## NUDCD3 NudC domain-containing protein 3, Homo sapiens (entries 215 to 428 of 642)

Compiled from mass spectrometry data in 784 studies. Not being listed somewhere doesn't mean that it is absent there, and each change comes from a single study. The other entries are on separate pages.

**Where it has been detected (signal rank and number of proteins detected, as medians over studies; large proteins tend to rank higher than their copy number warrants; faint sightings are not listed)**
* sensorimotor cortex | rank 1800 of 3200 (1 study)
* medulloblastoma tumor | rank 2900 of 8300 (1 study)
* stem cell-derived cerebral organoids | rank 2400 of 5600 (1 study)
* neurons | rank 2400 of 5800 (1 study)
* occipital cortex | rank 2000 of 3800 (1 study)
* HCT-15 cells | rank 2500 of 5900 (2 studies, 2300 to 2700)
* Ewing sarcoma cells | rank 2800 of 7300 (1 study)
* SCaBER cells | rank 2400 of 5400 (1 study)
* BT-20 cells | rank 2500 of 6000 (2 studies, 2400 to 2600)
* MM.1S cells | rank 2400 of 5600 (8 studies, middle half 2300 to 2500)
* glioblastoma stem cells | rank 1900 of 3400 (1 study)
* Expi293F cells | rank 1900 of 3400 (1 study)
* SEM cells | rank 2900 of 8100 (1 study)
* CD4+ CAR-T cells | rank 2300 of 5100 (1 study)
* HCT116 cells | rank 2500 of 6000 (23 studies, middle half 2300 to 2900)
* A549 cells (Homo sapiens with Severe acute respiratory syndrome coronavirus 2) | rank 2500 of 6000 (2 studies, 2400 to 2700)
* WM239A cells | rank 2800 of 7200 (1 study)
* brainstem | rank 2100 of 4000 (1 study)
* patient-derived tumoroids | rank 2700 of 6600 (1 study)
* synovial membrane | rank 2700 of 7000 (1 study)
* OCI-AML2 cells | rank 2400 of 5200 (2 studies, 2000 to 2800)
* iPS cells | rank 2800 of 7100 (2 studies, 2100 to 3400)
* RPTEC/TERT1 cells | rank 1900 of 3300 (2 studies, 1700 to 2100)
* SKM-1 cells | rank 2600 of 6000 (1 study)
* breast tumor | rank 2300 of 4900 (3 studies, 1900 to 2400)
* SW1463 cells | rank 3100 of 8600 (1 study)
* 1321N1 cells | rank 3500 of 11000 (1 study)
* placenta barrier model | rank 2800 of 7000 (1 study)
* myoblasts (Homo sapiens with Zika virus) | rank 1900 of 3300 (1 study)
* renal proximal tubular epithelial cells | rank 2900 of 7500 (1 study)
* K562 cells | rank 2700 of 6500 (18 studies, middle half 2400 to 3000)
* 143B cells | rank 2200 of 4500 (1 study)
* Huh-7 Lunet cells | rank 1700 of 2700 (1 study)
* pancreatic tumor | rank 3000 of 8200 (2 studies, 1500 to 4600)
* keratinocytes | rank 2200 of 4200 (5 studies, 1300 to 2900)
* cancer-associated fibroblasts | rank 2800 of 6700 (2 studies, 2700 to 2800)
* H1975 cells | rank 1800 of 3000 (1 study)
* cerebellum | rank 2000 of 3500 (4 studies, 1900 to 2200)
* KM12C cells | rank 2800 of 6800 (1 study)
* BE(2)-C cells | rank 2900 of 7400 (1 study)
* U-87 MG cells | rank 3000 of 7900 (2 studies, 2700 to 3300)
* BT40 cells | rank 2300 of 4600 (1 study)
* middle temporal gyrus | rank 1900 of 3200 (1 study)
* dental pulp stem cells | rank 2200 of 4400 (1 study)
* MCF-7 cells | rank 2800 of 6700 (16 studies, middle half 2300 to 3000)
* iPSC-derived cortical neurons | rank 2500 of 5500 (2 studies, 1400 to 3600)
* LS180 cells | rank 3500 of 11000 (1 study)
* SIG-M5 cells | rank 2600 of 5800 (1 study)
* MCF7 and T47D cells | rank 2900 of 7400 (1 study)
* BJ fibroblasts | rank 1700 of 2500 (1 study)
* trophectoderm stem cells | rank 1900 of 3000 (1 study)
* BEAS-2B cells | rank 2500 of 5200 (2 studies, 1400 to 3500)
* MRC-5 cells | rank 2300 of 4700 (2 studies, 1500 to 3200)
* lung adenocarcinoma cells | rank 2900 of 7100 (2 studies, 2200 to 3500)
* urothelial cells (Homo sapiens with BK polyomavirus) | rank 3000 of 7500 (1 study)
* Merkel cell carcinoma xenograft tumor (Homo sapiens with Mus musculus) | rank 3500 of 11000 (1 study)
* HEL cells | rank 2500 of 5500 (1 study)
* brain endothelial cells | rank 3200 of 8500 (1 study)
* SK-N-BE(2) cells | rank 2800 of 6600 (2 studies, 2300 to 3300)
* TT cells | rank 3100 of 8100 (1 study)
* MD55A3 cells | rank 3000 of 7700 (1 study)
* adrenal gland | rank 2900 of 6900 (2 studies, 2400 to 3300)
* renal proximal tubular epithelial cells (Homo sapiens with BK polyomavirus) | rank 3000 of 7500 (1 study)
* induced neurons | rank 2800 of 6700 (4 studies, 1800 to 3400)
* urothelial cells | rank 3000 of 7500 (1 study)
* glioblastoma tumor | rank 1900 of 3100 (1 study)
* articular chondrocytes | rank 2900 of 7200 (1 study)
* cardiac endothelial cells | rank 3200 of 8400 (1 study)
* dermal fibroblasts | rank 2600 of 5700 (7 studies, 1900 to 3900)
* A549 cells | rank 2900 of 7200 (19 studies, middle half 2500 to 3500)
* HEK293T cells | rank 2600 of 5600 (36 studies, middle half 2200 to 3100)
* mesenchymal stem cells | rank 2900 of 6900 (2 studies, 2200 to 3500)
* HFFF-TERT fibroblasts (Homo sapiens with Human betaherpesvirus 5) | rank 3100 of 7800 (1 study)
* Calu-3 cells | rank 3000 of 7400 (2 studies, 1900 to 4100)
* JJN-3 cells | rank 3200 of 8400 (1 study)
* blood outgrowth endothelial cells | rank 3200 of 8300 (1 study)
* neural progenitor cells | rank 3000 of 7300 (3 studies, 2700 to 3100)
* high-grade glioma | rank 2400 of 4600 (1 study)
* Ramos cells | rank 2800 of 6600 (3 studies, 2800 to 3800)
* LP-1 cells | rank 3200 of 8100 (1 study)
* LS1034 cells | rank 3100 of 7900 (1 study)
* brain microvascular endothelial cells | rank 2500 of 4900 (5 studies, 1700 to 2900)
* AC16 cells | rank 2800 of 6500 (2 studies, 2800 to 2900)
* KM12 cells | rank 2600 of 5500 (2 studies, 2300 to 3000)
* lung endothelial cells | rank 3300 of 8500 (1 study)
* EOL-1 cells | rank 2700 of 5900 (1 study)
* glioma stem cells | rank 3300 of 8500 (2 studies, 3000 to 3500)
* Capan-2 cells | rank 2500 of 4900 (1 study)
* olfactory neuroepithelial cells | rank 1900 of 2900 (1 study)
* ES-2 cells | rank 2500 of 4800 (1 study)
* LX-2 cells | rank 3000 of 7300 (2 studies, 2500 to 3600)
* CD8+ T cells | rank 1900 of 2900 (1 study)
* NBL-S cells | rank 2200 of 3900 (1 study)
* KMS-34 cells | rank 2400 of 4700 (1 study)
* KM12L4a cells | rank 2700 of 5600 (1 study)
* SUM159PT cells | rank 2700 of 5600 (5 studies, 2400 to 2900)
* HUVEC | rank 2900 of 6500 (5 studies, 1900 to 4000)
* patient-derived glioblastoma cells | rank 2300 of 4100 (1 study)
* Huh7 cells | rank 3100 of 7600 (7 studies, 2300 to 4500)
* SD-1 cells | rank 2700 of 5700 (1 study)
* Huh7 cells (Homo sapiens with Severe acute respiratory syndrome coronavirus 2) | rank 2800 of 5900 (2 studies, 2500 to 3000)
* ovarian clear cell carcinoma cells | rank 2800 of 6100 (1 study)
* olfactory bulb | rank 2100 of 3300 (1 study)
* A2780 cells | rank 3100 of 7300 (3 studies, 2300 to 3200)
* kidney endothelial cells | rank 3400 of 8500 (1 study)
* SCC13 cells | rank 2400 of 4400 (1 study)
* MM6 cells | rank 2800 of 5900 (1 study)
* iPSC-derived myoblasts | rank 2800 of 5700 (1 study)
* leukemic stem/progenitor cells | rank 3200 of 7800 (1 study)
* trophectoderm-like cells | rank 3400 of 8600 (1 study)
* HaCaT cells (Homo sapiens with Human alphaherpesvirus 1) | rank 2800 of 5800 (1 study)
* MV4-11 cells | rank 2900 of 6300 (6 studies, 2100 to 4300)
* SK-N-BE(2)-C cells | rank 2500 of 4700 (1 study)
* bone marrow mesenchymal progenitor cells | rank 2200 of 3500 (1 study)
* double-positive cells | rank 2800 of 5800 (1 study)
* THP-1 macrophages (Homo sapiens with Vaccinia virus) | rank 3100 of 7200 (1 study)
* A1847 cells | rank 2400 of 4400 (1 study)
* ovarian tumor | rank 3200 of 7300 (3 studies, 3000 to 4300)
* NCI-H2030 cells | rank 2800 of 5600 (2 studies, 2600 to 3000)
* ABC-1 cells | rank 2100 of 3300 (1 study)
* lentoid bodies | rank 3500 of 8700 (1 study)
* motor cortex | rank 2100 of 3000 (1 study)
* N/TERT keratinocytes | rank 2600 of 4700 (1 study)
* liver endothelial cells | rank 3400 of 8400 (1 study)
* cardiac fibroblasts | rank 2400 of 3900 (1 study)
* myocardium | rank 2900 of 6000 (1 study)
* trophoblast stem cells | rank 2700 of 5200 (2 studies, 1900 to 3500)
* left ventricle | rank 3000 of 6200 (3 studies, 2800 to 3000)
* T-REx-293 cells | rank 3200 of 7100 (2 studies, 2200 to 4200)
* endothelial colony forming cells | rank 3500 of 8300 (1 study)
* MRC-5 cells (Homo sapiens with Simian adenovirus Y25 with Severe acute respiratory syndrome coronavirus 2) | rank 2900 of 5900 (1 study)
* KG-1a cells | rank 2900 of 6000 (1 study)
* melanoma | rank 3300 of 7400 (2 studies, 2400 to 4200)
* Mono-Mac-6 cells | rank 3000 of 6000 (1 study)
* neural stem cells | rank 3500 of 8400 (2 studies, 3100 to 3900)
* cerebral organoids | rank 3200 of 6800 (5 studies, 2200 to 3600)
* A549-ACE2 cells | rank 2900 of 5700 (3 studies, 2400 to 3300)
* AC16 cells (Homo sapiens with Severe acute respiratory syndrome coronavirus 2) | rank 2600 of 4400 (1 study)
* iPSC-derived cardioids | rank 2600 of 4600 (1 study)
* OCI-AML5 cells | rank 3000 of 5900 (1 study)
* SeAx cells | rank 2300 of 3500 (1 study)
* colon organoids | rank 3400 of 7500 (1 study)
* NCI-H929 cells | rank 3600 of 8500 (1 study)
* HT-29 cells | rank 3600 of 8300 (4 studies, 2000 to 3900)
* BxPC-3 cells | rank 2300 of 3400 (2 studies)
* fibroblasts | rank 3200 of 6800 (5 studies, 2500 to 4200)
* A549-ACE2 cells (Homo sapiens with Severe acute respiratory syndrome coronavirus 2) | rank 3000 of 5700 (3 studies, 2400 to 3500)
* heart left ventricle | rank 3200 of 6800 (2 studies, 2700 to 3800)
* mammary xenograft tumor (Homo sapiens with Mus musculus) | rank 3500 of 8100 (1 study)
* SaOS-2 cells | rank 3300 of 7000 (1 study)
* TEX cells | rank 3300 of 6800 (1 study)
* K029A cells | rank 3200 of 6600 (1 study)
* MOLM-13 cells | rank 3500 of 7600 (2 studies, 3400 to 3500)
* OVCAR-8 cells | rank 3200 of 6300 (2 studies, 2700 to 3700)
* pluripotent stem cell-derived neurons | rank 2500 of 4100 (1 study)
* HK-2 cells (Homo sapiens with Severe acute respiratory syndrome coronavirus 2) | rank 2600 of 4300 (1 study)
* H460 cells | rank 3200 of 6500 (1 study)
* HGEK-16 gingival keratinocytes (Homo sapiens with Aggregatibacter aphrophilus with Aggregatibacter actinomycetemcomitans) | rank 2300 of 3300 (1 study)
* retinal pigment epithelium | rank 3400 of 7100 (1 study)
* peripheral blood mononuclear cells | rank 3100 of 6100 (4 studies, 2300 to 3200)
* differentiated neural progenitor cells | rank 3100 of 5900 (1 study)
* A549 cells (Homo sapiens with Influenza A virus) | rank 3700 of 8600 (3 studies, 3600 to 3800)
* HFFF2 cells | rank 3300 of 6700 (1 study)
* diffuse intrinsic pontine glioma cells | rank 2500 of 3800 (1 study)
* AsPC-1 cells | rank 2900 of 5300 (2 studies, 2000 to 3900)
* coronary artery smooth muscle cells | rank 2500 of 3800 (1 study)
* Caco-2 cells (Homo sapiens with Severe acute respiratory syndrome coronavirus 2) | rank 3200 of 6300 (2 studies, 2600 to 3800)
* substantia nigra | rank 2900 of 5000 (2 studies, 2700 to 3000)
* aortic valve | rank 2500 of 3800 (1 study)
* myotubes | rank 2800 of 4800 (1 study)
* UM-UC-3 cells | rank 2600 of 4100 (2 studies, 1600 to 3600)
* naive pluripotent stem cells | rank 2600 of 4300 (1 study)
* stem cell-derived cardiomyocyte aggregates | rank 2500 of 4000 (1 study)
* VCaP cells | rank 3200 of 6300 (2 studies, 2900 to 3500)
* pancreas | rank 3200 of 6200 (1 study)
* skin organoid epidermis | rank 3400 of 7100 (1 study)
* CD4+CCR6+ T cells | rank 2900 of 5000 (1 study)
* Huh7 cells (Homo sapiens with MERS coronavirus) | rank 3400 of 6900 (1 study)
* liver | rank 3000 of 5400 (2 studies, 2800 to 3300)
* KG-1 cells | rank 3200 of 6000 (1 study)
* HFFF2 cells (Homo sapiens with Human betaherpesvirus 5) | rank 3400 of 6800 (1 study)
* soleus muscle | rank 2800 of 4700 (2 studies, 2500 to 3100)
* DU145 cells | rank 3200 of 6200 (2 studies, 2700 to 3800)
* H9 embryonic stem cells | rank 2800 of 4600 (1 study)
* THP-1 macrophages | rank 3100 of 5600 (4 studies, 2600 to 3600)
* liver metastasis | rank 3500 of 7000 (1 study)
* EGI-1 cells | rank 3200 of 5800 (1 study)
* H1299 cells | rank 3600 of 7300 (3 studies, 1900 to 4100)
* gastric cancer cell lines | rank 3600 of 7500 (1 study)
* astrocytes (Homo sapiens with Severe acute respiratory syndrome coronavirus 2) | rank 3100 of 5600 (1 study)
* astrocytes (Homo sapiens with Human immunodeficiency virus 1 with Severe acute respiratory syndrome coronavirus 2) | rank 3100 of 5600 (1 study)
* OCI-AML3 cells | rank 3000 of 5200 (2 studies, 2900 to 3100)
* hESC-derived organoids | rank 3600 of 7200 (1 study)
* IGROV1 cells | rank 3000 of 5200 (1 study)
* HFF-1 cells | rank 3600 of 7200 (2 studies, 3000 to 4100)
* bone marrow plasma cells | rank 3000 of 4900 (2 studies, 2500 to 3500)
* fibroblasts (Homo sapiens with Murine respirovirus) | rank 3600 of 7300 (1 study)
* aortic smooth muscle cells | rank 3100 of 5300 (1 study)
* IMR-90 cells | rank 3700 of 7500 (1 study)
* ME-1 cells | rank 3300 of 5800 (1 study)
* A549 cells (Homo sapiens with Influenza B virus) | rank 3100 of 5300 (1 study)
* astrocytes | rank 3200 of 5600 (1 study)
* Flp-In T-REx 293 cells | rank 3900 of 8300 (1 study)
* cultured adipocytes | rank 3300 of 6000 (1 study)
* granulosa cells | rank 2900 of 4600 (1 study)
* LPS141 cells | rank 3500 of 6600 (1 study)
* RD cells | rank 3800 of 7700 (2 studies, 3400 to 4200)
* C-28/I2 cells | rank 2700 of 3800 (1 study)
* HEL92.1.7 cells | rank 3300 of 5800 (1 study)
* skin | rank 3100 of 5200 (1 study)
* CaOV3 cells | rank 3100 of 5000 (1 study)
* iPSC-derived cardiomyocyte differentiation culture | rank 2900 of 4400 (1 study)
* HepG2 cells | rank 3800 of 7800 (12 studies, middle half 3300 to 4300)
* left atrium | rank 3200 of 5300 (1 study)